# Equus caballus RPS27A Ubiquitin carboxyl extension protein 80

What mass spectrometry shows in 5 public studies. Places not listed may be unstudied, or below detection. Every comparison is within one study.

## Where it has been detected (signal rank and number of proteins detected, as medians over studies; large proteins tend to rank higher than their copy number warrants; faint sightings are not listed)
* articular cartilage; no. 110 of 3000 (1 study)
* superficial digital flexor tendon; no. 140 of 4600 (1 study)
* deep digital flexor tendon; no. 150 of 3900 (1 study)
* common digital extensor tendon; no. 170 of 3800 (1 study)
* left ventricle; no. 350 of 3600 (2 studies, 260 to 450)
* right atrium; no. 380 of 3900 (2 studies, 300 to 450)
* right ventricle; no. 570 of 4600 (1 study)
* left atrium; no. 510 of 3100 (3 studies, 260 to 990)